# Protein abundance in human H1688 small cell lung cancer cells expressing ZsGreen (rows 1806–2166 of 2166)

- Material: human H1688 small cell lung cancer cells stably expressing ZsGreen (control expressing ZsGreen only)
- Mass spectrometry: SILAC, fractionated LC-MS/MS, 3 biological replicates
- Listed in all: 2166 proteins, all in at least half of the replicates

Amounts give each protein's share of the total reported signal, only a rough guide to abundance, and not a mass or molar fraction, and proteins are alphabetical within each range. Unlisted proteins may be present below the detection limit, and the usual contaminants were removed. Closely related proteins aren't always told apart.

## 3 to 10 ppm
- Aladin (AAAS)
- Alanyl-tRNA editing protein Aarsd1 (AARSD1)
- Putative protein-lysine deacylase ABHD14B (ABHD14B)
- Cytoplasmic aconitate hydratase (ACO1)
- Acireductone dioxygenase (ADI1)
- Arf-GAP domain and FG repeat-containing protein 1 (AGFG1)
- Acylglycerol kinase, mitochondrial (AGK)
- Glycogen debranching enzyme (AGL)
- Adenosylhomocysteinase 3 (AHCYL2/AHCYL1)
- A-kinase anchor protein 8 (AKAP8)
- AP-2 complex subunit sigma (AP2S1)
- Methylthioribulose-1-phosphate dehydratase (APIP)
- ADP-ribosylation factor GTPase-activating protein 1 (ARFGAP1)
- Tether containing UBX domain for GLUT4 (ASPSCR1)
- V-type proton ATPase subunit H (ATP6V1H)
- Ataxin-3 (ATXN3)
- BRISC and BRCA1-A complex member 2 (BABAM2)
- Branched-chain-amino-acid aminotransferase, cytosolic (BCAT1)
- RecQ-like DNA helicase BLM (BLM)
- Bleomycin hydrolase (BLMH)
- BolA-like protein 3 (BOLA3)
- Integrator complex assembly factor BRAT1 (BRAT1)
- UPF0696 protein C11orf68 (C11orf68)
- Uncharacterized protein C14orf93 (C14orf93)
- Calcium/calmodulin-dependent protein kinase type II subunit gamma (CAMK2G)
- Caspase-3 (CASP3)
- Caspase-4 (CASP4)
- Cystathionine beta-synthase (CBS)
- Mitochondrial potassium channel (CCDC51)
- CD9 antigen (CD9)
- Cell division cycle protein 27 homolog (CDC27)
- Parafibromin (CDC73)
- Cyclin-dependent kinase 11B (CDK11B)
- Centromere protein V (CENPV)
- Centrosomal protein 43 (CEP43)
- Cyclic GMP-AMP synthase (CGAS)
- Calcium homeostasis endoplasmic reticulum protein (CHERP)
- Charged multivesicular body protein 1b (CHMP1B)
- CCR4-NOT transcription complex subunit 10 (CNOT10)
- Coilin (COIL)
- Procollagen galactosyltransferase 1 (COLGALT1)
- COP9 signalosome complex subunit 7b (COPS7B)
- Probable serine carboxypeptidase CPVL (CPVL)
- Cartilage-associated protein (CRTAP)
- Catenin alpha-2 (CTNNA2)
- Cullin-2 (CUL2)
- Spliceosome-associated protein CWC27 homolog (CWC27)
- CWF19-like protein 1 (CWF19L1)
- Dolichyl-diphosphooligosaccharide--protein glycosyltransferase subunit DAD1 (DAD1)
- ATP-dependent RNA helicase DDX50 (DDX50)
- Probable ATP-dependent RNA helicase DHX35 (DHX35)
- Pre-mRNA-splicing factor ATP-dependent RNA helicase PRP16 (DHX38)
- Disco-interacting protein 2 homolog B (DIP2B)
- Dynein axonemal assembly factor 10 (DNAAF10)
- Dynein axonemal assembly factor 5 (DNAAF5)
- DnaJ homolog subfamily C member 17 (DNAJC17)
- DnaJ homolog subfamily C member 2 (DNAJC2)
- Protein dpy-30 homolog (DPY30)
- Developmentally-regulated GTP-binding protein 2 (DRG2)
- Dystonin (DST)
- Translation initiation factor eIF2B subunit gamma (EIF2B3)
- Translation initiation factor eIF2B subunit delta (EIF2B4)
- Translation initiation factor eIF2B subunit epsilon (EIF2B5)
- EARP and GARP complex-interacting protein 1 (EIPR1)
- Gamma-enolase (ENO2)
- Ectopic P granules protein 5 homolog (EPG5)
- Endoplasmic reticulum-Golgi intermediate compartment protein 2 (ERGIC2)
- Exosome complex component RRP41 (EXOSC4)
- FAS-associated factor 1 (FAF1)
- Protein FAM98A (FAM98A)
- F-box/LRR-repeat protein 18 (FBXL18)
- Flotillin-1 (FLOT1)
- Protein furry homolog-like (FRYL)
- UDP-glucose 4-epimerase (GALE)
- FAD-linked sulfhydryl oxidase ALR (GFER)
- Growth hormone-inducible transmembrane protein (GHITM)
- GRB10-interacting GYF protein 2 (GIGYF2)
- Glomulin (GLMN)
- Glutaredoxin-related protein 5, mitochondrial (GLRX5)
- Golgin subfamily A member 2 (GOLGA2)
- Golgi integral membrane protein 4 (GOLIM4)
- Vesicle transport protein GOT1B (GOLT1B)
- Growth factor receptor-bound protein 2 (GRB2)
- General transcription factor IIE subunit 1 (GTF2E1)
- Gametocyte-specific factor 1 (GTSF1)
- Guanylate kinase (GUK1)
- HBS1-like protein (HBS1L)
- Heme-binding protein 1 (HEBP1)
- Huntingtin-interacting protein 1-related protein (HIP1R)
- Hydroxymethylglutaryl-CoA lyase, mitochondrial (HMGCL)
- Hydroxysteroid dehydrogenase-like protein 2 (HSDL2)
- Serine protease HTRA2, mitochondrial (HTRA2)
- Inverted formin-2 (INF2)
- Integrator complex subunit 3 (INTS3)
- Importin-9 (IPO9)
- Interferon regulatory factor 2-binding protein 2 (IRF2BP2)
- IST1 homolog (IST1)
- E3 ubiquitin-protein ligase Itchy homolog (ITCH)
- Protein IWS1 homolog (IWS1)
- KIF-binding protein (KIFBP)
- Ragulator complex protein LAMTOR1 (LAMTOR1)
- Glutathione S-transferase LANCL1 (LANCL1)
- LEM domain-containing protein 2 (LEMD2)
- RNA polymerase-associated protein LEO1 (LEO1)
- Legumain (LGMN)
- Leucine-rich repeat-containing protein 20 (LRRC20)
- Leucine-rich repeat and WD repeat-containing protein 1 (LRWD1)
- U6 snRNA-associated Sm-like protein LSm6 (LSM6)
- Acyl-protein thioesterase 2 (LYPLA2)
- Protein LZIC (LZIC)
- Mesencephalic astrocyte-derived neurotrophic factor (MANF)
- Dual specificity mitogen-activated protein kinase kinase 1 (MAP2K1)
- Mitogen-activated protein kinase kinase kinase kinase 4 (MAP4K4)
- Mitochondrial antiviral-signaling protein (MAVS)
- Protein MEMO1 (MEMO1)
- LRP chaperone MESD (MESD)
- eEF1A lysine and N-terminal methyltransferase (METTL13)
- Monoglyceride lipase (MGLL)
- Glutathione S-transferase 3, mitochondrial (MGST3)
- Methylthioribose-1-phosphate isomerase (MRI1)
- Large ribosomal subunit protein uL1m (MRPL1)
- Large ribosomal subunit protein bL17m (MRPL17)
- Large ribosomal subunit protein bL19m (MRPL19)
- Large ribosomal subunit protein bL21m (MRPL21)
- Large ribosomal subunit protein mL37 (MRPL37)
- Large ribosomal subunit protein mL39 (MRPL39)
- Large ribosomal subunit protein mL45 (MRPL45)
- Large ribosomal subunit protein mL46 (MRPL46)
- Large ribosomal subunit protein uL29m (MRPL47)
- Small ribosomal subunit protein uS14m (MRPS14)
- Small ribosomal subunit protein mS31 (MRPS31)
- Mitochondrial carrier homolog 1 (MTCH1)
- Unconventional myosin-XVIIIa (MYO18A)
- Unconventional myosin-Ib (MYO1B)
- Alpha-soluble NSF attachment protein (NAPA)
- Condensin complex subunit 2 (NCAPH)
- Nuclear cap-binding protein subunit 2 (NCBP2)
- NADH dehydrogenase [ubiquinone] 1 alpha subcomplex subunit 10, mitochondrial (NDUFA10)
- NADH dehydrogenase [ubiquinone] 1 alpha subcomplex subunit 12 (NDUFA12)
- NADH dehydrogenase [ubiquinone] 1 alpha subcomplex assembly factor 3 (NDUFAF3)
- NADH dehydrogenase [ubiquinone] 1 beta subcomplex subunit 5, mitochondrial (NDUFB5)
- NADH dehydrogenase [ubiquinone] iron-sulfur protein 5 (NDUFS5)
- NADH dehydrogenase [ubiquinone] iron-sulfur protein 7, mitochondrial (NDUFS7)
- NADH dehydrogenase [ubiquinone] flavoprotein 2, mitochondrial (NDUFV2)
- E3 ubiquitin-protein ligase NEDD4 (NEDD4)
- Negative elongation factor A (NELFA)
- Negative elongation factor B (NELFB)
- Nuclear factor NF-kappa-B p105 subunit (NFKB1)
- Nuclear factor related to kappa-B-binding protein (NFRKB)
- NHL repeat-containing protein 2 (NHLRC2)
- NIF3-like protein 1 (NIF3L1)
- Nucleolar complex protein 4 homolog (NOC4L)
- Nucleolar protein 8 (NOL8)
- NPC intracellular cholesterol transporter 1 (NPC1)
- Ribosome biogenesis protein NSA2 homolog (NSA2)
- Cancer-related nucleoside-triphosphatase (NTPCR)
- NudC domain-containing protein 3 (NUDCD3)
- Protein numb homolog (NUMB)
- Nucleoporin p54 (NUP54)
- ADP-ribose glycohydrolase OARD1 (OARD1)
- Origin recognition complex subunit 3 (ORC3)
- Deubiquitinase OTUD6B (OTUD6B)
- Esterase OVCA2 (OVCA2)
- Pantothenate kinase 3 (PANK3)
- Alpha-parvin (PARVA)
- Programmed cell death protein 2-like (PDCD2L)
- Pyruvate dehydrogenase protein X component, mitochondrial (PDHX)
- Pyridoxal-dependent decarboxylase domain-containing protein 1 (PDXDC1)
- Peflin (PEF1)
- Peroxisomal membrane protein PEX14 (PEX14)
- Phosphorylated adapter RNA export protein (PHAX)
- Serine/threonine-protein kinase N2 (PKN2)
- Phospholipase B-like 1 (PLBD1)
- Multifunctional procollagen lysine hydroxylase and glycosyltransferase LH3 (PLOD3)
- Pyridoxal phosphate homeostasis protein (PLPBP)
- Protein PML (PML)
- Patatin-like phospholipase domain-containing protein 6 (PNPLA6)
- Protein O-glucosyltransferase 3 (POGLUT3)
- DNA-directed RNA polymerase II subunit GRINL1A, isoforms 4/5 (POLR2M)
- Suppressor of SWI4 1 homolog (PPAN)
- Peptidyl-prolyl cis-trans isomerase-like 4 (PPIL4)
- Serine/threonine-protein phosphatase 2A 65 kDa regulatory subunit A beta isoform (PPP2R1B)
- Serine/threonine-protein phosphatase 2A 56 kDa regulatory subunit gamma isoform (PPP2R5C)
- Serine/threonine-protein phosphatase 4 regulatory subunit 1 (PPP4R1)
- Proline-rich protein PRCC (PRCC)
- U4/U6 small nuclear ribonucleoprotein Prp3 (PRPF3)
- Protein PRRC1 (PRRC1)
- Proteasome subunit beta type-8 (PSMB8)
- Proteasome assembly chaperone 3 (PSMG3)
- Phosphatidylserine synthase 1 (PTDSS1)
- Prostaglandin reductase 1 (PTGR1)
- Peptidyl-tRNA hydrolase (PTRH1)
- Pumilio homolog 1 (PUM1)
- Pumilio homolog 3 (PUM3)
- Periodic tryptophan protein 2 homolog (PWP2)
- Pyrroline-5-carboxylate reductase 3 (PYCR3)
- Dihydropteridine reductase (QDPR)
- Ras-related protein Rab-35 (RAB35)
- Rab3 GTPase-activating protein non-catalytic subunit (RAB3GAP2)
- Rac GTPase-activating protein 1 (RACGAP1)
- Rap1 GTPase-GDP dissociation stimulator 1 (RAP1GDS1)
- RNA binding protein fox-1 homolog (RBFOX2)
- RNA-binding protein 34 (RBM34)
- Replication factor C subunit 4 (RFC4)
- Mitochondrial Rho GTPase 2 (RHOT2)
- Chaperone Ric-8A (RIC8A)
- Ras and Rab interactor 1 (RIN1)
- Regulator of microtubule dynamics protein 3 (RMDN3)
- RNA-binding protein RO60 (RO60)
- Rho-associated protein kinase 2 (ROCK2)
- Ribonucleoside-diphosphate reductase large subunit (RRM1)
- RNA polymerase-associated protein RTF1 homolog (RTF1)
- RWD domain-containing protein 1 (RWDD1)
- Scaffold attachment factor B2 (SAFB2)
- Deoxynucleoside triphosphate triphosphohydrolase SAMHD1 (SAMHD1)
- Signal peptidase complex catalytic subunit SEC11A (SEC11A)
- Sideroflexin-3 (SFXN3)
- Adapter SH3BGRL (SH3BGRL)
- Shootin-1 (SHTN1)
- Superkiller complex protein 3 (SKIC3)
- Histone RNA hairpin-binding protein (SLBP)
- Solute carrier family 12 member 2 (SLC12A2)
- Kanadaptin (SLC4A1AP)
- Sodium bicarbonate cotransporter 3 (SLC4A7)
- SWI/SNF-related matrix-associated actin-dependent regulator of chromatin subfamily B member 1 (SMARCB1)
- Survival motor neuron protein (SMN1)
- Sorting nexin-12 (SNX12)
- Sorting nexin-5 (SNX5)
- Double-stranded RNA-binding protein Staufen homolog 2 (STAU2)
- Syntaxin-4 (STX4)
- Syntaxin-5 (STX5)
- Syntaxin-binding protein 1 (STXBP1)
- Surfeit locus protein 6 (SURF6)
- TATA-binding protein-associated factor 2N (TAF15)
- Deoxyribonuclease TATDN1 (TATDN1)
- TBC1 domain family member 15 (TBC1D15)
- TBC1 domain family member 5 (TBC1D5)
- Serine/threonine-protein kinase TBK1 (TBK1)
- Telomerase protein component 1 (TEP1)
- Telomeric repeat-binding factor 2-interacting protein 1 (TERF2IP)
- Testis-expressed protein 10 (TEX10)
- THO complex subunit 1 (THOC1)
- THO complex subunit 3 (THOC3)
- THO complex subunit 6 (THOC6)
- Mitochondrial import inner membrane translocase subunit Tim23 (TIMM23/TIMM23B)
- Mitochondrial import inner membrane translocase subunit Tim8 B (TIMM8B)
- Talin-2 (TLN2)
- Putative divalent cation/proton antiporter TMEM165 (TMEM165)
- Transmembrane protein 245 (TMEM245)
- Torsin-1A-interacting protein 2 (TOR1AIP2)
- Torsin-4A (TOR4A)
- Trophoblast glycoprotein (TPBG)
- Tripeptidyl-peptidase 1 (TPP1)
- Tripeptidyl-peptidase 2 (TPP2)
- E3 ubiquitin-protein ligase TRIP12 (TRIP12)
- tRNA (adenine(58)-N(1))-methyltransferase non-catalytic subunit TRM6 (TRMT6)
- tRNA (adenine(58)-N(1))-methyltransferase catalytic subunit TRMT61A (TRMT61A)
- tRNA-splicing endonuclease subunit Sen34 (TSEN34)
- Thioredoxin, mitochondrial (TXN2)
- NEDD8-activating enzyme E1 catalytic subunit (UBA3)
- Ubiquitin-associated protein 2 (UBAP2)
- Ubiquitin-like domain-containing CTD phosphatase 1 (UBLCP1)
- Protein unc-45 homolog A (UNC45A)
- Nucleolar pre-ribosomal-associated protein 1 (URB1)
- Ubiquitin carboxyl-terminal hydrolase 15 (USP15)
- U3 small nucleolar RNA-associated protein 18 homolog (UTP18)
- WASH complex subunit 3 (WASHC3)
- WD repeat-containing protein 18 (WDR18)
- WD repeat-containing protein 44 (WDR44)
- Pre-mRNA-splicing factor SYF1 (XAB2)
- Exportin-7 (XPO7)
- Y-box-binding protein 2 (YBX2)
- Zinc finger C3HC-type protein 1 (ZC3HC1)
- E3 ubiquitin-protein ligase ZFP91 (ZFP91)
- Zinc finger protein 280C (ZNF280C)

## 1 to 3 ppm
- AP2-associated protein kinase 1 (AAK1)
- ATP-binding cassette sub-family F member 3 (ABCF3)
- BRISC complex subunit Abraxas 2 (ABRAXAS2)
- Acylphosphatase-1 (ACYP1)
- Disintegrin and metalloproteinase domain-containing protein 10 (ADAM10)
- 1-acyl-sn-glycerol-3-phosphate acyltransferase epsilon (AGPAT5)
- A-kinase anchor protein 9 (AKAP9)
- Ankyrin repeat and KH domain-containing protein 1 (ANKHD1)
- ADP-ribosylation factor-like protein 2 (ARL2)
- Armadillo repeat-containing protein 10 (ARMC10)
- Activating signal cointegrator 1 complex subunit 3 (ASCC3)
- Branched-chain-amino-acid aminotransferase, mitochondrial (BCAT2)
- Biogenesis of lysosome-related organelles complex 1 subunit 3 (BLOC1S3)
- TATA-binding protein-associated factor 172 (BTAF1)
- Carnosine N-methyltransferase (CARNMT1)
- Coiled-coil domain-containing protein 85C (CCDC85C)
- Centrin-2 (CETN2)
- Coatomer subunit gamma-2 (COPG2)
- N(G),N(G)-dimethylarginine dimethylaminohydrolase 1 (DDAH1)
- DNA damage-binding protein 2 (DDB2)
- ATP-dependent DNA/RNA helicase DHX36 (DHX36)
- DnaJ homolog subfamily C member 11 (DNAJC11)
- Dynamin-binding protein (DNMBP)
- Dedicator of cytokinesis protein 7 (DOCK7)
- Fermitin family homolog 2 (FERMT2)
- Cyclin-G-associated kinase (GAK)
- Glutaredoxin-1 (GLRX)
- Bifunctional UDP-N-acetylglucosamine 2-epimerase/N-acetylmannosamine kinase (GNE)
- G patch domain-containing protein 8 (GPATCH8)
- GTP-binding protein 1 (GTPBP1)
- HEAT repeat-containing protein 6 (HEATR6)
- 3-hydroxyisobutyryl-CoA hydrolase, mitochondrial (HIBCH)
- Hsp70-binding protein 1 (HSPBP1)
- Huntingtin (HTT)
- Integrator complex subunit 1 (INTS1)
- Inversin (INVS)
- Bifunctional arginine demethylase and lysyl-hydroxylase JMJD6 (JMJD6)
- Alpha-ketoglutarate dehydrogenase component 4 (KGD4)
- Lipopolysaccharide-responsive and beige-like anchor protein (LRBA)
- Lanosterol synthase (LSS)
- LYR motif-containing protein 2 (LYRM2)
- Mediator of RNA polymerase II transcription subunit 1 (MED1)
- Mitochondrial genome maintenance exonuclease 1 (MGME1)
- Multiple inositol polyphosphate phosphatase 1 (MINPP1)
- Small ribosomal subunit protein mS26 (MRPS26)
- Nuclear receptor coactivator 6 (NCOA6)
- Nuclear receptor 2C2-associated protein (NR2C2AP)
- Obscurin (OBSCN)
- Urokinase-type plasminogen activator (PLAU)
- Plastin-1 (PLS1)
- DNA-directed RNA polymerase II subunit RPB7 (POLR2G)
- Serine/threonine-protein phosphatase 1 regulatory subunit 10 (PPP1R10)
- PSME3-interacting protein (PSME3IP1)
- Proteasome assembly chaperone 4 (PSMG4)
- Queuosine 5'-phosphate N-glycosylase/hydrolase (QNG1)
- Rab GTPase-activating protein 1 (RABGAP1)
- Retinoid-inducible serine carboxypeptidase (SCPEP1)
- Mitochondrial 2-oxoglutarate/malate carrier protein (SLC25A11)
- Sorting nexin-8 (SNX8)
- Serine palmitoyltransferase 2 (SPTLC2)
- Syntaxin-binding protein 3 (STXBP3)
- Switch-associated protein 70 (SWAP70)
- Thymocyte nuclear protein 1 (THYN1)
- Tight junction protein 2 (TJP2)
- Serine/threonine-protein kinase tousled-like 2 (TLK2)
- DNA topoisomerase 2-beta (TOP2B)
- EKC/KEOPS complex subunit TPRKB (TPRKB)
- Pseudouridylate synthase TRUB1 (TRUB1)
- Ubiquitin-conjugating enzyme E2 A (UBE2A)
- Ubiquitin-protein ligase E3C (UBE3C)
- E3 ubiquitin-protein ligase UBR1 (UBR1)
- Ubiquitin carboxyl-terminal hydrolase 8 (USP8)
- Ubiquitin carboxyl-terminal hydrolase 9X (USP9X)
- Vacuolar protein sorting-associated protein 4B (VPS4B)
- Vacuolar protein sorting-associated protein 51 homolog (VPS51)
- tRNA (34-2'-O)-methyltransferase regulator WDR6 (WDR6)
- Zinc finger protein 217 (ZNF217)
- Zinc finger protein 696 (ZNF696)

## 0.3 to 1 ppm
- Carbonic anhydrase 2 (CA2)
- Protein CIP2A (CIP2A)
- Endonuclease G, mitochondrial (ENDOG)
- Protein NOXP20 (FAM114A1)
- Glucoside xylosyltransferase 1 (GXYLT1)
- Probable arginine--tRNA ligase, mitochondrial (RARS2)
- All-trans-retinol 13,14-reductase (RETSAT)
- Metalloreductase STEAP3 (STEAP3)